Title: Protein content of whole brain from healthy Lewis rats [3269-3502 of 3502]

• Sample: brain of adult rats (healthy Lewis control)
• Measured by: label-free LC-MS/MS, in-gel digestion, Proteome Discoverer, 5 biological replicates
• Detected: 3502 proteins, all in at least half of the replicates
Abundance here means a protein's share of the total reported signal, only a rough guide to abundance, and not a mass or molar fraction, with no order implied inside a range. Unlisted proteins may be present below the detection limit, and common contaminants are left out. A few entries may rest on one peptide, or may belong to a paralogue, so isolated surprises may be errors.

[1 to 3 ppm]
Gene or accession,Name
AAB19105.1,"glyceraldehyde 3-phosphate dehydrogenase, partial"
AAH79389.1,"Similar to 14-3-3 protein sigma, partial"
AAI26075.1,"Unknown (protein for IMAGE:7303344), partial"
AAQ14480.1,Beta-galactosidase-like protein isoform 1
AAQ91021.1,
AAQ96216.1,
Abcb7,"Iron-sulfur clusters transporter ABCB7, mitochondrial"
Acad11,Acyl-CoA dehydrogenase family member 11
Afdn,Afadin
Apoc1,Apolipoprotein C-I
Brinp2,BMP/retinoic acid-inducible neural-specific protein 2
Bzw2,eIF5-mimic protein 1
C9,Complement component C9
Cacna1b,Voltage-dependent N-type calcium channel subunit alpha-1B
Cacna1g,Voltage-dependent T-type calcium channel subunit alpha-1G
Cacng7,Voltage-dependent calcium channel gamma-7 subunit
Casq1,Calsequestrin-1
Cbln1,Cerebellin-1
Cbr3,Carbonyl reductase [NADPH] 3
Cd99l2,CD99 antigen-like protein 2
Chmp3,Charged multivesicular body protein 3
Cnksr2,Connector enhancer of kinase suppressor of ras 2
Commd3,COMM domain-containing protein 3
Coq6,"Ubiquinone biosynthesis monooxygenase COQ6, mitochondrial"
Csdc2,Cold shock domain-containing protein C2
Ctnnbl1,Beta-catenin-like protein 1
Cwc15,Spliceosome-associated protein CWC15 homolog
Dcakd,Dephospho-CoA kinase domain-containing protein
Dlgap1,Disks large-associated protein 1
Dpy19l1,Protein C-mannosyl-transferase DPY19L1
Dpy30,Protein dpy-30 homolog
EDL75690.1,nucleoporin 155
EDL82356.1,"kynurenine aminotransferase III, isoform CRA_a"
EDL85839.1,"discs, large homolog-associated protein 4 (Drosophila)"
EDL87471.1,
EDL98281.1,Neuritin
EDM02832.1,
EDM04498.1,"similar to RIKEN cDNA 9030624B09 (predicted), isoform CRA_a"
EDM07760.1,similar to Amyloid beta (A4) precursor-like protein 1 (predicted)
EDM08184.1,"rCG54304, isoform CRA_a"
EDM17812.1,"parvin, alpha, isoform CRA_a"
F2,Prothrombin
Fancd2,Fanconi anemia group D2 protein homolog
Gabrb1,Gamma-aminobutyric acid receptor subunit beta-1
Gba2,Non-lysosomal glucosylceramidase
Hacl1,2-hydroxyacyl-CoA lyase 1
Hcn4,Potassium/sodium hyperpolarization-activated cyclic nucleotide-gated channel 4
Higd1a,"HIG1 domain family member 1A, mitochondrial"
Hmbs,Porphobilinogen deaminase
Igsf21,Immunoglobulin superfamily member 21
Kcnd2,A-type voltage-gated potassium channel KCND2
Kpna1,Importin subunit alpha-5
Lztfl1,Leucine zipper transcription factor-like protein 1
Maea,E3 ubiquitin-protein transferase MAEA
Morn4,MORN repeat-containing protein 4
Mrps31,Small ribosomal subunit protein mS31
Myl11,Myosin regulatory light chain 11
Myo1c,Unconventional myosin-Ic
Ncbp1,Nuclear cap-binding protein subunit 1
NP_001004446.1,Probable global transcription activator SNF2L2
NP_001005541.1,Vacuolar protein sorting-associated protein 16 homolog
NP_001006981.1,B-cell receptor-associated protein 29
NP_001013094.1,DnaJ homolog subfamily B member 4
NP_001017374.2,Eukaryotic translation initiation factor 4 gamma 2
NP_001020206.1,Threonine synthase-like 1
NP_001071127.1,"28S ribosomal protein S24, mitochondrial"
NP_001076782.1,Charged multivesicular body protein 1a
NP_001098100.1,"Selenide, water dikinase 1"
NP_001099250.1,Protein transport protein Sec24A
NP_001099608.2,Proteasome assembly chaperone 2
NP_001099613.1,Treacle protein
NP_001099982.1,DDRGK domain-containing protein 1
NP_001100168.1,GDH/6PGL endoplasmic bifunctional protein precursor
NP_001100411.1,melanoma-associated antigen E2
NP_001100636.1,Transportin-2
NP_001100685.1,"translation factor GUF1, mitochondrial"
NP_001100875.1,E3 ubiquitin-protein ligase mib1
NP_001100953.1,Interferon regulatory factor 2-binding protein 1
NP_001100983.1,Transmembrane protein 143
NP_001101223.1,leucine-rich repeat-containing protein 4C precursor
NP_001101387.2,Copine-3
NP_001101618.1,Ras-related protein Rab-39A
NP_001101759.1,"28S ribosomal protein S23, mitochondrial"
NP_001101867.1,SURP and G-patch domain-containing protein 2
NP_001121016.1,Calcium-binding mitochondrial carrier protein SCaMC-1
NP_001121050.1,Protein FAM91A1
NP_001123967.1,Intraflagellar transport protein 27 homolog
NP_001127973.1,Methyltransferase-like protein 13
NP_001128008.1,Transmembrane protein 132B
NP_001128252.1,Beta-parvin
NP_001137366.1,Ubiquitin-protein ligase E3B
NP_001164020.1,Transmembrane protein 256
NP_001178014.1,Protein MICAL-3
NP_001178493.1,Disco-interacting protein 2 homolog A
NP_001178754.1,WAS/WASL-interacting protein family member 2
NP_001178766.1,Ubiquitin-protein ligase E3A
NP_001257548.1,protein phosphatase 1B isoform 2
NP_001296384.1,Oxysterol-binding protein-related protein 8
NP_808788.1,pigment epithelium-derived factor precursor
Nup35,Nucleoporin NUP35
Nup62,Nuclear pore glycoprotein p62
Pir,Pirin
Ppfia4,Liprin-alpha-4
Ppig,Peptidyl-prolyl cis-trans isomerase G
Prkag1,5'-AMP-activated protein kinase subunit gamma-1
Prpf6,Pre-mRNA-processing factor 6
Prpsap1,Phosphoribosyl pyrophosphate synthase-associated protein 1
Prx,Periaxin
Ptprn2,Receptor-type tyrosine-protein phosphatase N2
Pxk,PX domain-containing protein kinase-like protein
Ralbp1,RalA-binding protein 1
Retreg2,Reticulophagy regulator 2
Rraga,Ras-related GTP-binding protein A
Rtkn,Rhotekin
Scfd1,Sec1 family domain-containing protein 1
Sh3gl3,Endophilin-A3
Slc12a9,Solute carrier family 12 member 9
Slc18a2,Synaptic vesicular amine transporter
Slc23a2,Solute carrier family 23 member 2
Slc25a42,Mitochondrial coenzyme A transporter SLC25A42
Slc30a1,Proton-coupled zinc antiporter SLC30A1
Snx16,Sorting nexin-16
Snx17,Sorting nexin-17
Spin1,Spindlin-1
Tfam,"Transcription factor A, mitochondrial"
Tmem186,Transmembrane protein 186
Tmod1,Tropomodulin-1
Trappc2b,Trafficking protein particle complex subunit 2B
Tsnax,Translin-associated protein X
XP_001064125.3,remodeling and spacing factor 1 isoform X2
XP_001071392.2,nuclear receptor-interacting protein 2 isoform X2
XP_001080922.2,transmembrane protein 62
XP_002727208.1,mitochondrial import receptor subunit TOM6 homolog
XP_006222627.1,"protocadherin-1 isoform X2, partial"
XP_006222699.1,ectopic P granules protein 5 homolog
XP_006224911.3,coiled-coil domain-containing protein 136 isoform X1
XP_006230763.1,acidic fibroblast growth factor intracellular-binding protein isoform X1
XP_006231897.1,transcription factor BTF3 isoform X1
XP_006232397.1,periostin isoform X1
XP_006233337.1,protein transport protein Sec24B isoform X1
XP_006233600.1,leucine-rich repeat-containing protein 40 isoform X1
XP_006234764.1,lysophospholipid acyltransferase LPCAT4 isoform X1
XP_006236687.1,threonine synthase-like 2 isoform X1
XP_006237927.1,protein C8orf37 homolog isoform X1
XP_006239449.1,ubiquitin conjugation factor E4 B isoform X1
XP_006241100.1,calponin-2 isoform X1
XP_006241461.1,exportin-T isoform X2
XP_006244373.1,long-chain-fatty-acid--CoA ligase ACSBG2 isoform X1
XP_006245307.1,AN1-type zinc finger protein 2B isoform X1
XP_006248838.1,calmodulin-regulated spectrin-associated protein 3 isoform X1
XP_006249232.1,general transcription factor II-I isoform X8
XP_006253196.1,trafficking protein particle complex subunit 11 isoform X1
XP_006254077.1,tubulin-specific chaperone E isoform X1
XP_006254639.1,PH and SEC7 domain-containing protein 2 isoform X1
XP_006256657.1,E3 ubiquitin-protein ligase HACE1 isoform X1
XP_006256679.1,cyclin-dependent kinase 16 isoform X1
XP_008756672.2,neuropathy target esterase isoform X2
XP_008758018.1,caseinolytic peptidase B protein homolog isoform X1
XP_008758743.2,probable E3 ubiquitin-protein ligase HECTD4 isoform X2
XP_008759436.1,rho guanine nucleotide exchange factor 11 isoform X1
XP_008759470.1,DENN domain-containing protein 4B isoform X1
XP_008760536.1,RNA-binding protein Raly isoform X1
XP_008760579.1,ral GTPase-activating protein subunit beta isoform X1
XP_008760688.1,breast carcinoma-amplified sequence 1 homolog isoform X1
XP_008761249.1,protein eva-1 homolog A isoform X1
XP_008762910.2,MAM domain-containing glycosylphosphatidylinositol anchor protein 2 isoform X1
XP_008762979.1,serine/threonine-protein kinase Nek9 isoform X1
XP_008763392.1,bromodomain-containing protein 4 isoform X4
XP_008763444.1,uncharacterized protein KIAA1211 homolog isoform X6
XP_008765509.1,ribulose-phosphate 3-epimerase isoform X1
XP_008766060.1,phospholipid scramblase 3 isoform X1
XP_008767270.1,EVI5-like protein isoform X1
XP_008767678.1,coiled-coil domain-containing protein 93 isoform X1
XP_008769035.1,serine/threonine-protein phosphatase 2B catalytic subunit gamma isoform isoform X1
XP_008771626.1,serine/threonine-protein kinase PAK 3 isoform X1
XP_008771892.1,ATP-dependent RNA helicase DDX3Y isoform X1
XP_008772828.1,LOW QUALITY PROTEIN: DNA topoisomerase 1-like
XP_017445031.1,polyserase-2 isoform X1
XP_017446381.1,pre-B-cell leukemia transcription factor-interacting protein 1 isoform X1
XP_017448199.1,protein FAM234B isoform X1
XP_017448204.1,C2 domain-containing protein 5 isoform X1
XP_017449121.1,intraflagellar transport protein 25 homolog isoform X2
XP_017449593.1,calmin isoform X1
XP_017450393.1,tryptophan 5-hydroxylase 2 isoform X2
XP_017451775.1,peptidyl-glycine alpha-amidating monooxygenase isoform X1
XP_017452158.1,regulating synaptic membrane exocytosis protein 1 isoform X16
XP_017452797.1,ubiquitin carboxyl-terminal hydrolase 32 isoform X1
XP_017453763.1,RIMS-binding protein 2 isoform X1
XP_017454494.1,LOW QUALITY PROTEIN: formin-2 isoform X1
XP_017455238.1,LIM domain only protein 7 isoform X1
XP_017455614.1,CCR4-NOT transcription complex subunit 7 isoform X1
XP_017458441.1,aspartyl/asparaginyl beta-hydroxylase isoform X12
XP_017458687.1,lysocardiolipin acyltransferase 1
XP_017458824.1,LOW QUALITY PROTEIN: ankyrin repeat and BTB/POZ domain-containing protein BTBD11 isoform X2
XP_017459734.1,LOW QUALITY PROTEIN: serine/threonine-protein kinase BRSK2 isoform X7
XP_017460318.1,"2-oxoglutarate dehydrogenase, mitochondrial isoform X2"
XP_573799.4,APC membrane recruitment protein 2 isoform X1
Xrcc1,DNA repair protein XRCC1

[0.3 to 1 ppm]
Gene or accession,Description
Aagab,Alpha- and gamma-adaptin-binding protein p34
Cdc5l,Cell division cycle 5-like protein
Cyb5d2,Neuferricin
Cyp2b1,Cytochrome P450 2B1
Dhps,Deoxyhypusine synthase
NP_001005906.1,Chondroitin sulfate synthase 2
NP_001100902.1,Contactin-associated protein-like 4 precursor
NP_001101241.1,anaphase-promoting complex subunit 1
NP_001102943.1,General transcription factor 3C polypeptide 4
NP_001128343.1,YY1-associated factor 2
NP_001178865.1,protein shisa-2 homolog precursor
NP_001178875.2,Protein phosphatase 1 regulatory subunit 12C
S100a11,Protein S100-A11
Slc20a2,Sodium-dependent phosphate transporter 2
Slc48a1,Heme transporter HRG1
XP_001053739.3,centrin-2 isoform X1
XP_001068792.3,chromatin target of PRMT1 protein isoform X1
XP_006228352.1,protein shisa-7 isoform X1
XP_006231237.1,tight junction protein ZO-2 isoform X1
XP_006239454.1,F-box only protein 44 isoform X1
XP_006253502.1,gamma-tubulin complex component 3 isoform X1
XP_017446287.1,voltage-gated potassium channel subunit beta-1 isoform X1
XP_017452518.1,PDZ and LIM domain protein 4 isoform X1
XP_243980.4,oxysterol-binding protein-related protein 10 isoform X1

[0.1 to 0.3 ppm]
Gene or accession,Name
Lmod1,Leiomodin-1
NP_001102025.1,Lipopolysaccharide-responsive and beige-like anchor protein
NP_001128468.1,uncharacterized protein LOC687056
XP_006255996.1,"valine--tRNA ligase, mitochondrial isoform X3"
XP_008769719.1,thioredoxin domain-containing protein 15 isoform X1
XP_008771730.1,LON peptidase N-terminal domain and RING finger protein 1 isoform X2
XP_017443260.1,uncharacterized protein LOC108348722
XP_017454676.1,LIM and calponin homology domains-containing protein 1 isoform X1

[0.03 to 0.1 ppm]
Id,Protein
NP_001101018.1,Ubiquitin carboxyl-terminal hydrolase 31
NP_001162031.1,Nuclear pore complex protein Nup214
Rec8,Meiotic recombination protein REC8 homolog

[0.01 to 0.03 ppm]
Gene,Protein name
Tpcn1,Two pore calcium channel protein 1